Title: Trypanosoma cruzi KYNU (Kynureninase) [A0A2V2UNV9]

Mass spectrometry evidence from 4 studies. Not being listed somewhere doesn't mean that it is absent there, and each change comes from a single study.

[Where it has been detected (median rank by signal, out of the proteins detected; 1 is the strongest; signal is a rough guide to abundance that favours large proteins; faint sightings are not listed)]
epimastigotes	no. 800 of 7500 (1 study)
cultured cells (Trypanosoma cruzi with Rattus norvegicus)	no. 690 of 3100 (1 study)
cultured cells	no. 950 of 3200 (3 studies, 930 to 1200)
trypomastigotes	no. 1000 of 3400 (1 study)
cultured cells	no. 800 of 1900 (1 study)
amastigotes	no. 1700 of 4700 (1 study)

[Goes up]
metacyclic trypomastigotes vs epimastigotes, in Trypanosoma cruzi Sylvio X10 metacyclic trypomastigotes purified from culture vs Trypanosoma cruzi Sylvio X10 epimastigotes from axenic culture: 1.7-fold (n=4)
amastigotes vs epimastigotes, in Trypanosoma cruzi Sylvio X10 amastigotes purified from infected H9-C2 cardiomyocyte cultures vs Trypanosoma cruzi Sylvio X10 epimastigotes from axenic culture: 1.4-fold (n=4)
cell-derived trypomastigotes vs epimastigotes, in Trypanosoma cruzi Sylvio X10 cell culture-derived trypomastigotes from infected H9-C2 cardiomyocyte cultures vs Trypanosoma cruzi Sylvio X10 epimastigotes from axenic culture: 1.3-fold (n=4)